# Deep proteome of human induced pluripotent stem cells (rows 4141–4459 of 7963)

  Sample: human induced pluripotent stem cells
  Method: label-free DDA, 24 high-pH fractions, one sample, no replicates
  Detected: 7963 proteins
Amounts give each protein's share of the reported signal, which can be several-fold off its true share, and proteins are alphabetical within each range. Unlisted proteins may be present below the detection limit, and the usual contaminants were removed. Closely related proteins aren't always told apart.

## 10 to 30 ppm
ABCC4 (ATP-binding cassette sub-family C member 4) [O15439]; ABHD4 ((Lyso)-N-acylphosphatidylethanolamine lipase) [Q8TB40]; ABRAXAS2 (BRISC complex subunit Abraxas 2) [Q15018]; ACSF3 (Malonate--CoA ligase ACSF3, mitochondrial) [Q4G176]; ADA (Adenosine deaminase) [P00813]; ADCY2 (Adenylate cyclase type 2) [Q08462]; ADO (2-aminoethanethiol dioxygenase) [Q96SZ5]; AFG2B (ATPase family gene 2 protein homolog B) [Q9BVQ7]; AGPAT5 (1-acyl-sn-glycerol-3-phosphate acyltransferase epsilon) [Q9NUQ2]; AIF1L (Allograft inflammatory factor 1-like) [Q9BQI0]; AKT1S1 (Proline-rich AKT1 substrate 1) [Q96B36]; AKT2 (RAC-beta serine/threonine-protein kinase) [P31751]; ALDH5A1 (Succinate-semialdehyde dehydrogenase, mitochondrial) [P51649]; ANKRD39 (Ankyrin repeat domain-containing protein 39) [Q53RE8]; ANKRD52 (Serine/threonine-protein phosphatase 6 regulatory ankyrin repeat subunit C) [Q8NB46]; ARHGAP32 (Rho GTPase-activating protein 32) [A7KAX9]; ARID3A (AT-rich interactive domain-containing protein 3A) [Q99856]; ARIH2 (E3 ubiquitin-protein ligase ARIH2) [O95376]; ARPC1A (Actin-related protein 2/3 complex subunit 1A) [Q92747]; ASF1A (Histone chaperone ASF1A) [Q9Y294]; ATF2 (Cyclic AMP-dependent transcription factor ATF-2) [P15336]; ATP11A (Phospholipid-transporting ATPase IH) [P98196]; ATP6V0D1 (V-type proton ATPase subunit d 1) [P61421].
AURKA (Aurora kinase A) [O14965]; BAK1 (Bcl-2 homologous antagonist/killer) [Q16611]; BAP1 (Ubiquitin carboxyl-terminal hydrolase BAP1) [Q92560]; BCKDHB (2-oxoisovalerate dehydrogenase subunit beta, mitochondrial) [P21953]; BCL9 (B-cell CLL/lymphoma 9 protein) [O00512]; BIN3 (Bridging integrator 3) [Q9NQY0]; BLTP1 (Bridge-like lipid transfer protein family member 1) [Q2LD37]; BPNT2 (Golgi-resident adenosine 3',5'-bisphosphate 3'-phosphatase) [Q9NX62]; BRAP (BRCA1-associated protein) [Q7Z569]; BRCA1 (Breast cancer type 1 susceptibility protein) [P38398]; BRD9 (Bromodomain-containing protein 9) [Q9H8M2]; BRWD3 (Bromodomain and WD repeat-containing protein 3) [Q6RI45]; C1orf198 (Uncharacterized protein C1orf198) [Q9H425]; C5orf22 (UPF0489 protein C5orf22) [Q49AR2]; CACNA2D1 (Voltage-dependent calcium channel subunit alpha-2/delta-1) [P54289]; CACTIN (Splicing factor Cactin) [Q8WUQ7]; CADPS2 (Calcium-dependent secretion activator 2) [Q86UW7]; CAMKV (CaM kinase-like vesicle-associated protein) [Q8NCB2]; CANT1 (Soluble calcium-activated nucleotidase 1) [Q8WVQ1]; CARMIL2 (Capping protein, Arp2/3 and myosin-I linker protein 2) [Q6F5E8]; CBR3 (Carbonyl reductase [NADPH] 3) [O75828]; CBX2 (Chromobox protein homolog 2) [Q14781]; CCDC177 (Coiled-coil domain-containing protein 177) [Q9NQR7].
CCDC22 (Coiled-coil domain-containing protein 22) [O60826]; CCNL1 (Cyclin-L1) [Q9UK58]; CCS (Copper chaperone for superoxide dismutase) [O14618]; CD151 (CD151 antigen) [P48509]; CD276 (CD276 antigen) [Q5ZPR3]; CDC26 (Anaphase-promoting complex subunit CDC26) [Q8NHZ8]; CDC27 (Cell division cycle protein 27 homolog) [P30260]; CDC42BPG (Serine/threonine-protein kinase MRCK gamma) [Q6DT37]; CDK17 (Cyclin-dependent kinase 17) [Q00537]; CDK7 (Cyclin-dependent kinase 7) [P50613]; CENPH (Centromere protein H) [Q9H3R5]; CEP20 (Centrosomal protein 20) [Q96NB1]; CEP97 (Centrosomal protein of 97 kDa) [Q8IW35]; CETN3 (Centrin-3) [O15182]; CGGBP1 (CGG triplet repeat-binding protein 1) [Q9UFW8]; CHAF1B (Chromatin assembly factor 1 subunit B) [Q13112]; CHDH (Choline dehydrogenase, mitochondrial) [Q8NE62]; CHMP7 (Charged multivesicular body protein 7) [Q8WUX9]; CHPF (Chondroitin sulfate synthase 2) [Q8IZ52]; CHTOP (Chromatin target of PRMT1 protein) [Q9Y3Y2]; CLP1 (Polyribonucleotide 5'-hydroxyl-kinase Clp1) [Q92989]; CMIP (C-Maf-inducing protein) [Q8IY22]; CMSS1 (Protein CMSS1) [Q9BQ75].
COG8 (Conserved oligomeric Golgi complex subunit 8) [Q96MW5]; CRYZL1 (Quinone oxidoreductase-like protein 1) [O95825]; CSRP1 (Cysteine and glycine-rich protein 1) [P21291]; CTU1 (Cytoplasmic tRNA 2-thiolation protein 1) [Q7Z7A3]; CUSTOS (Protein CUSTOS) [Q96C57]; CYBA (Cytochrome b-245 light chain) [P13498]; DAAM1 (Disheveled-associated activator of morphogenesis 1) [Q9Y4D1]; DCP2 (m7GpppN-mRNA hydrolase) [Q8IU60]; DERA (Deoxyribose-phosphate aldolase) [Q9Y315]; DHDDS (Dehydrodolichyl diphosphate synthase complex subunit DHDDS) [Q86SQ9]; DIP2B (Disco-interacting protein 2 homolog B) [Q9P265]; DIS3L (DIS3-like exonuclease 1) [Q8TF46]; DMAP1 (DNA methyltransferase 1-associated protein 1) [Q9NPF5]; DNAAF2 (Protein kintoun) [Q9NVR5]; DNMBP (Dynamin-binding protein) [Q6XZF7]; DR1 (Protein Dr1) [Q01658]; EDIL3 (EGF-like repeat and discoidin I-like domain-containing protein 3) [O43854]; EGFL7 (Epidermal growth factor-like protein 7) [Q9UHF1]; ENDOG (Endonuclease G, mitochondrial) [Q14249]; ENPP4 (Bis(5'-adenosyl)-triphosphatase ENPP4) [Q9Y6X5]; EPG5 (Ectopic P granules protein 5 homolog) [Q9HCE0]; EPS8L1 (Epidermal growth factor receptor kinase substrate 8-like protein 1) [Q8TE68]; ERCC4 (DNA repair endonuclease XPF) [Q92889].
ESRP2 (Epithelial splicing regulatory protein 2) [Q9H6T0]; EXOG (Nuclease EXOG, mitochondrial) [Q9Y2C4]; EXT2 (Exostosin-2) [Q93063]; FAM124A (Protein FAM124A) [Q86V42]; FAM83G (Protein FAM83G) [A6ND36]; FANCA (Fanconi anemia group A protein) [O15360]; FBXO38 (F-box only protein 38) [Q6PIJ6]; FBXO46 (F-box only protein 46) [Q6PJ61]; FBXO5 (F-box only protein 5) [Q9UKT4]; FHL2 (Four and a half LIM domains protein 2) [Q14192]; FHL3 (Four and a half LIM domains protein 3) [Q13643]; FLCN (Folliculin) [Q8NFG4]; FMNL2 (Formin-like protein 2) [Q96PY5]; FNBP1 (Formin-binding protein 1) [Q96RU3]; FNDC3A (Fibronectin type-III domain-containing protein 3A) [Q9Y2H6]; FOXRED1 (FAD-dependent oxidoreductase domain-containing protein 1) [Q96CU9]; FRMD8 (FERM domain-containing protein 8) [Q9BZ67]; FSTL1 (Follistatin-related protein 1) [Q12841]; FUT8 (Alpha-(1,6)-fucosyltransferase) [Q9BYC5]; GABPB1 (GA-binding protein subunit beta-1) [Q06547]; GALE (UDP-glucose 4-epimerase) [Q14376]; GALNS (N-acetylgalactosamine-6-sulfatase) [P34059]; GCC1 (GRIP and coiled-coil domain-containing protein 1) [Q96CN9].
GCLM (Glutamate--cysteine ligase regulatory subunit) [P48507]; GEMIN6 (Gem-associated protein 6) [Q8WXD5]; GIT2 (ARF GTPase-activating protein GIT2) [Q14161]; GJC1 (Gap junction gamma-1 protein) [P36383]; GLI2 (Zinc finger protein GLI2) [P10070]; GMEB2 (Glucocorticoid modulatory element-binding protein 2) [Q9UKD1]; GMFB (Glia maturation factor beta) [P60983]; GPBP1 (Vasculin) [Q86WP2]; GSTCD (Glutathione S-transferase C-terminal domain-containing protein) [Q8NEC7]; GSTM2 (Glutathione S-transferase Mu 2) [P28161]; GSTM4 (Glutathione S-transferase Mu 4) [Q03013]; GSTZ1 (Maleylacetoacetate isomerase) [O43708]; GTF2A1 (Transcription initiation factor IIA subunit 1) [P52655]; GTF3A (Transcription factor IIIA) [Q92664]; GTSE1 (G2 and S phase-expressed protein 1) [Q9NYZ3]; GUSB (Beta-glucuronidase) [P08236]; H0YC42 (Tumor protein D52); H1-10 (Histone H1.10) [Q92522]; HAUS2 (HAUS augmin-like complex subunit 2) [Q9NVX0]; HIRA (Protein HIRA) [P54198]; HS1BP3 (HCLS1-binding protein 3) [Q53T59]; HS2ST1 (Heparan sulfate 2-O-sulfotransferase 1) [Q7LGA3]; HSCB (Iron-sulfur cluster co-chaperone protein HscB) [Q8IWL3].
HSD17B11 (Estradiol 17-beta-dehydrogenase 11) [Q8NBQ5]; HSD17B7 (3-keto-steroid reductase/17-beta-hydroxysteroid dehydrogenase 7) [P56937]; IFT56 (Intraflagellar transport protein 56) [A0AVF1]; IFT80/TRIM59 (Intraflagellar transport protein 80 homolog) [Q9P2H3]; IMPACT (Protein IMPACT) [Q9P2X3]; ISG20L2 (Interferon-stimulated 20 kDa exonuclease-like 2) [Q9H9L3]; ITGA2 (Integrin alpha-2) [P17301]; KBTBD7 (Kelch repeat and BTB domain-containing protein 7) [Q8WVZ9]; KCNN2/KCNN3 (Small conductance calcium-activated potassium channel protein 2) [Q9H2S1]; KDM5B (Lysine-specific demethylase 5B) [Q9UGL1]; KDR (Vascular endothelial growth factor receptor 2) [P35968]; KIRREL1 (Kin of IRRE-like protein 1) [Q96J84]; KLHDC7A (Kelch domain-containing protein 7A) [Q5VTJ3]; KLHL13 (Kelch-like protein 13) [Q9P2N7]; KSR1 (Kinase suppressor of Ras 1) [Q8IVT5]; KTI12 (Protein KTI12 homolog) [Q96EK9]; LCOR (Ligand-dependent corepressor) [Q96JN0]; LENG9 (Leukocyte receptor cluster member 9) [Q96B70]; LIN28B (Protein lin-28 homolog B) [Q6ZN17]; MAEA (E3 ubiquitin-protein transferase MAEA) [Q7L5Y9]; MAGED4 (Melanoma-associated antigen D4) [Q96JG8]; MAML1 (Mastermind-like protein 1) [Q92585]; MAP1A (Microtubule-associated protein 1A) [P78559].
MAPK8 (Mitogen-activated protein kinase 8) [P45983]; MARS2 (Methionine--tRNA ligase, mitochondrial) [Q96GW9]; MCRIP1 (Mapk-regulated corepressor-interacting protein 1) [C9JLW8]; MCUB (Calcium uniporter regulatory subunit MCUb, mitochondrial) [Q9NWR8]; MDP1 (Magnesium-dependent phosphatase 1) [Q86V88]; MECP2 (Methyl-CpG-binding protein 2) [P51608]; MGAT2 (Alpha-1,6-mannosyl-glycoprotein 2-beta-N-acetylglucosaminyltransferase) [Q10469]; MGST1 (Microsomal glutathione S-transferase 1) [P10620]; MKRN2 (E3 ubiquitin-protein ligase makorin-2) [Q9H000]; MLST8 (Target of rapamycin complex subunit LST8) [Q9BVC4]; MPP1 (55 kDa erythrocyte membrane protein) [Q00013]; MRPL16 (Large ribosomal subunit protein uL16m) [Q9NX20]; MRPL18 (Large ribosomal subunit protein uL18m) [Q9H0U6]; MRPL21 (Large ribosomal subunit protein bL21m) [Q7Z2W9]; MRPS33 (Small ribosomal subunit protein mS33) [Q9Y291]; MTARC1 (Mitochondrial amidoxime-reducing component 1) [Q5VT66]; MYL6B (Myosin light chain 6B) [P14649]; N4BP1 (NEDD4-binding protein 1) [O75113]; NDST1 (Bifunctional heparan sulfate N-deacetylase/N-sulfotransferase 1) [P52848]; NECTIN2 (Nectin-2) [Q92692]; NECTIN3 (Nectin-3) [Q9NQS3]; NET1 (Neuroepithelial cell-transforming gene 1 protein) [Q7Z628]; NEU1 (Sialidase-1) [Q99519].
NFXL1 (NF-X1-type zinc finger protein NFXL1) [Q6ZNB6]; NHP2 (H/ACA ribonucleoprotein complex subunit 2) [Q9NX24]; NPEPL1 (Probable aminopeptidase NPEPL1) [Q8NDH3]; NSMCE3 (Non-structural maintenance of chromosomes element 3 homolog) [Q96MG7]; NUB1 (NEDD8 ultimate buster 1) [Q9Y5A7]; NUDT16 (U8 snoRNA-decapping enzyme) [Q96DE0]; ODF2 (Outer dense fiber protein 2) [Q5BJF6]; PAAF1 (Proteasomal ATPase-associated factor 1) [Q9BRP4]; PAPOLG (Poly(A) polymerase gamma) [Q9BWT3]; PATZ1 (POZ-, AT hook-, and zinc finger-containing protein 1) [Q9HBE1]; PCGF6 (Polycomb group RING finger protein 6) [Q9BYE7]; PCYT2 (Ethanolamine-phosphate cytidylyltransferase) [Q99447]; PDCD4 (Programmed cell death protein 4) [Q53EL6]; PEX1 (Peroxisomal ATPase PEX1) [O43933]; PEX5 (Peroxisomal targeting signal 1 receptor) [P50542]; PHAX (Phosphorylated adapter RNA export protein) [Q9H814]; PHF20 (PHD finger protein 20) [Q9BVI0]; PHF23 (PHD finger protein 23) [Q9BUL5]; PI4K2A (Phosphatidylinositol 4-kinase type 2-alpha) [Q9BTU6]; PIP4K2B (Phosphatidylinositol 5-phosphate 4-kinase type-2 beta) [P78356]; PKMYT1 (Membrane-associated tyrosine- and threonine-specific cdc2-inhibitory kinase) [Q99640]; PKNOX1/PKNOX2 (Homeobox protein PKNOX1) [P55347]; PLIN2 (Perilipin-2) [Q99541].
PLOD2 (Procollagen-lysine,2-oxoglutarate 5-dioxygenase 2) [O00469]; PLTP (Phospholipid transfer protein) [P55058]; PLXDC2 (Plexin domain-containing protein 2) [Q6UX71]; PLXNB1 (Plexin-B1) [O43157]; POLR2J/POLR2J3/POLR2J2 (DNA-directed RNA polymerase II subunit RPB11-a) [P52435]; POLR3F (DNA-directed RNA polymerase III subunit RPC6) [Q9H1D9]; PPP1R18 (Phostensin) [Q6NYC8]; PPP4R1 (Serine/threonine-protein phosphatase 4 regulatory subunit 1) [Q8TF05]; PRC1 (Protein regulator of cytokinesis 1) [O43663]; PRKAR1B (cAMP-dependent protein kinase type I-beta regulatory subunit) [P31321]; PRRC1 (Protein PRRC1) [Q96M27]; PTGR1 (Prostaglandin reductase 1) [Q14914]; PUSL1 (tRNA pseudouridine synthase-like 1) [Q8N0Z8]; RAB11FIP5 (Rab11 family-interacting protein 5) [Q9BXF6]; RAB17 (Ras-related protein Rab-17) [Q9H0T7]; RAB3C (Ras-related protein Rab-3C) [Q96E17]; RABEP2 (Rab GTPase-binding effector protein 2) [Q9H5N1]; RABGGTB (Geranylgeranyl transferase type-2 subunit beta) [P53611]; RARS2 (Probable arginine--tRNA ligase, mitochondrial) [Q5T160]; RASGRP2 (RAS guanyl-releasing protein 2) [Q7LDG7]; RBBP9 (Serine hydrolase RBBP9) [O75884]; RECQL4 (ATP-dependent DNA helicase Q4) [O94761]; REEP4 (Receptor expression-enhancing protein 4) [Q9H6H4].
REEP5 (Receptor expression-enhancing protein 5) [Q00765]; RETSAT (All-trans-retinol 13,14-reductase) [Q6NUM9]; RINT1 (RAD50-interacting protein 1) [Q6NUQ1]; RIOK2 (Serine/threonine-protein kinase RIO2) [Q9BVS4]; RNF31 (E3 ubiquitin-protein ligase RNF31) [Q96EP0]; RP2 (Protein XRP2) [O75695]; RPRD1B (Regulation of nuclear pre-mRNA domain-containing protein 1B) [Q9NQG5]; SAMD4B (Protein Smaug homolog 2) [Q5PRF9]; SARDH (Sarcosine dehydrogenase, mitochondrial) [Q9UL12]; SELENON (Selenoprotein N) [Q9NZV5]; SERPINB1 (Leukocyte elastase inhibitor) [P30740]; SGTB (Small glutamine-rich tetratricopeptide repeat-containing protein beta) [Q96EQ0]; SHMT1 (Serine hydroxymethyltransferase, cytosolic) [P34896]; SIRT6 (NAD-dependent protein deacylase sirtuin-6) [Q8N6T7]; SLC26A6 (Solute carrier family 26 member 6) [Q9BXS9]; SLC27A3 (Long-chain fatty acid transport protein 3) [Q5K4L6]; SLC38A1 (Sodium-coupled neutral amino acid symporter 1) [Q9H2H9]; SLC6A6 (Sodium- and chloride-dependent taurine transporter) [P31641]; SLMAP (Sarcolemmal membrane-associated protein) [Q14BN4]; SMG7 (Nonsense-mediated mRNA decay factor SMG7) [Q92540]; SMG8 (Nonsense-mediated mRNA decay factor SMG8) [Q8ND04]; SMYD3 (Histone-lysine N-methyltransferase SMYD3) [Q9H7B4]; SNRPF (Small nuclear ribonucleoprotein F) [P62306].
SNX21 (Sorting nexin-21) [Q969T3]; SNX33 (Sorting nexin-33) [Q8WV41]; SNX8 (Sorting nexin-8) [Q9Y5X2]; SPAST (Spastin) [Q9UBP0]; SPG21 (Maspardin) [Q9NZD8]; SPINT1 (Kunitz-type protease inhibitor 1) [O43278]; STEAP3 (Metalloreductase STEAP3) [Q658P3]; STIM1 (Stromal interaction molecule 1) [Q13586]; STIM2 (Stromal interaction molecule 2) [Q9P246]; SUGP1 (SURP and G-patch domain-containing protein 1) [Q8IWZ8]; TAPBP (Tapasin) [O15533]; TBC1D13 (TBC1 domain family member 13) [Q9NVG8]; TDP1 (Tyrosyl-DNA phosphodiesterase 1) [Q9NUW8]; TENM3 (Teneurin-3) [Q9P273]; TES (Testin) [Q9UGI8]; TGFBR1 (TGF-beta receptor type-1) [P36897]; TIMM10 (Mitochondrial import inner membrane translocase subunit Tim10) [P62072]; TLE3 (Transducin-like enhancer protein 3) [Q04726]; TLE5 (TLE family member 5) [Q08117]; TMCO1 (Calcium load-activated calcium channel) [Q9UM00]; TMUB1 (Transmembrane and ubiquitin-like domain-containing protein 1) [Q9BVT8]; TNRC6B (Trinucleotide repeat-containing gene 6B protein) [Q9UPQ9]; TOM1 (Target of Myb1 membrane trafficking protein) [O60784].
TOP3B (DNA topoisomerase 3-beta-1) [O95985]; TPM2 (Tropomyosin beta chain) [P07951]; TPST2 (Protein-tyrosine sulfotransferase 2) [O60704]; TRAPPC2B/TRAPPC2 (Trafficking protein particle complex subunit 2B) [P0DI82]; TRAPPC5 (Trafficking protein particle complex subunit 5) [Q8IUR0]; TRIM22 (E3 ubiquitin-protein ligase TRIM22) [Q8IYM9]; TRIM5 (Tripartite motif-containing protein 5) [Q9C035]; TRIM56 (E3 ubiquitin-protein ligase TRIM56) [Q9BRZ2]; TRUB2 (Pseudouridylate synthase TRUB2, mitochondrial) [O95900]; TSG101 (Tumor susceptibility gene 101 protein) [Q99816]; TTC28 (Tetratricopeptide repeat protein 28) [Q96AY4]; TTN (Titin) [Q8WZ42]; TWNK (Twinkle mtDNA helicase) [Q96RR1]; TYW3 (tRNA wybutosine-synthesizing protein 3 homolog) [Q6IPR3]; UBXN6 (UBX domain-containing protein 6) [Q9BZV1]; UGCG (Ceramide glucosyltransferase) [Q16739]; UIMC1 (BRCA1-A complex subunit RAP80) [Q96RL1]; UQCC4 (Ubiquinol-cytochrome c reductase complex assembly factor 4) [Q4G0I0]; URI1 (Unconventional prefoldin RPB5 interactor 1) [O94763]; USP37 (Ubiquitin carboxyl-terminal hydrolase 37) [Q86T82]; USP4 (Ubiquitin carboxyl-terminal hydrolase 4) [Q13107]; VARS2 (Valine--tRNA ligase, mitochondrial) [Q5ST30]; VPS50 (Syndetin) [Q96JG6].
VPS54 (Vacuolar protein sorting-associated protein 54) [Q9P1Q0]; VRK2 (Serine/threonine-protein kinase VRK2) [Q86Y07]; WASF2 (Actin-binding protein WASF2) [Q9Y6W5]; WDR37 (WD repeat-containing protein 37) [Q9Y2I8]; WDR41 (WD repeat-containing protein 41) [Q9HAD4]; WDR91 (WD repeat-containing protein 91) [A4D1P6]; WWP2 (NEDD4-like E3 ubiquitin-protein ligase WWP2) [O00308]; YEATS2 (YEATS domain-containing protein 2) [Q9ULM3]; ZBTB24 (Zinc finger and BTB domain-containing protein 24) [O43167]; ZC2HC1A (Zinc finger C2HC domain-containing protein 1A) [Q96GY0]; ZC3H7B (Zinc finger CCCH domain-containing protein 7B) [Q9UGR2]; ZFYVE1 (Zinc finger FYVE domain-containing protein 1) [Q9HBF4]; ZIC2 (Zinc finger protein ZIC 2) [O95409]; ZKSCAN8 (Zinc finger protein with KRAB and SCAN domains 8) [Q15776]; ZNF3 (Zinc finger protein 3) [P17036]; ZNF609 (Zinc finger protein 609) [O15014]; ZNF616 (Zinc finger protein 616) [Q08AN1]; ZNF768 (Zinc finger protein 768) [Q9H5H4]; ZNRD2 (Protein ZNRD2) [O60232]; ZRANB2 (Zinc finger Ran-binding domain-containing protein 2) [O95218].